## Arabidopsis thaliana At5g61910 (DCD (Development and Cell Death) domain protein)

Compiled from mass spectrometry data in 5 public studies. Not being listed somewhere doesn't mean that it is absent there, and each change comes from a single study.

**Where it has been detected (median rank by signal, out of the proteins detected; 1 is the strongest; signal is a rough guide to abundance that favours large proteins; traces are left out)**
root  #790 of 7100 (2 studies, 690 to 900)
whole plant  #6900 of 10000 (1 study)

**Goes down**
24 h white light vs 0 h (etiolated) — whole seedlings of Arabidopsis thaliana Col-0 grown 3 days in the dark — 1.8× (n=3)
72 h white light vs 0 h (etiolated) — whole seedlings of Arabidopsis thaliana Col-0 grown 3 days in the dark — 2.4× (n=3)
96 h white light vs 0 h (etiolated) — whole seedlings of Arabidopsis thaliana Col-0 grown 3 days in the dark — 2.5× (n=3)
carbon starvation vs control with carbon, in atg5 knockout — Arabidopsis thaliana plants — 1.9× (n=4)
carbon starvation vs control with carbon, in atg7 knockout — Arabidopsis thaliana plants — 1.7× (n=4)
carbon starvation vs control with carbon, in atg8 nine-gene mutant — Arabidopsis thaliana plants — 2.5× (n=4)